# Saccharomyces cerevisiae MSB3, GTPase-activating protein GYP3

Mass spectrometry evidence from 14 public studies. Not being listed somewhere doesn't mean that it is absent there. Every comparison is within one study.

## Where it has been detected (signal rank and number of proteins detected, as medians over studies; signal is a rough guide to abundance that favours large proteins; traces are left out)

  cultured cells | #2400 of 4000 (10 studies, middle half 2000 to 2700)

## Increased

  8 mM DTT (2 h) vs untreated [whole-cell homogenate of Saccharomyces cerevisiae (strain SSY122) cells grown in SCD medium]: quantified only in DTT (n=3)
  2 ug/ml tunicamycin (3 h) vs untreated [whole-cell homogenate of Saccharomyces cerevisiae (strain SSY122) cells grown in SCD medium]: quantified only in tunicamycin (n=3)

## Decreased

  nitrogen limitation (C/N 30) vs carbon limitation [Saccharomyces cerevisiae chemostat cultures at dilution rate 0.2 per hour]: 1.4× (n=2)
  nitrogen limitation (C/N 50) vs carbon limitation [Saccharomyces cerevisiae chemostat cultures at dilution rate 0.2 per hour]: 1.4× (n=2)

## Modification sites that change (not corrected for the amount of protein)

  S141 phosphorylation (P48566): nitrogen starvation vs exponential growth, wild type [Saccharomyces cerevisiae wild-type cells grown in synthetic dextrose complete medium]: 2× higher (n=6)
  S144 phosphorylation (P48566): nitrogen starvation vs exponential growth, wild type [Saccharomyces cerevisiae wild-type cells grown in synthetic dextrose complete medium]: 1.9× higher (n=6)
  S147 phosphorylation (P48566): nitrogen starvation vs exponential growth, wild type [Saccharomyces cerevisiae wild-type cells grown in synthetic dextrose complete medium]: 1.6× higher (n=6)
  S33 phosphorylation (P48566): heat shock vs exponential growth, both untreated [Saccharomyces cerevisiae cells grown in SD medium]: 3.4× higher (n=3)
  S33 phosphorylation (P48566): starvation vs exponential growth [Saccharomyces cerevisiae BY4741 cells]: 3.1× higher (n=2)
  S617 phosphorylation (P48566): nitrogen starvation vs exponential growth, wild type [Saccharomyces cerevisiae wild-type cells grown in synthetic dextrose complete medium]: 2.7× lower (n=6)
  T143 phosphorylation (P48566): nitrogen starvation vs exponential growth, wild type [Saccharomyces cerevisiae wild-type cells grown in synthetic dextrose complete medium]: 2× higher (n=6)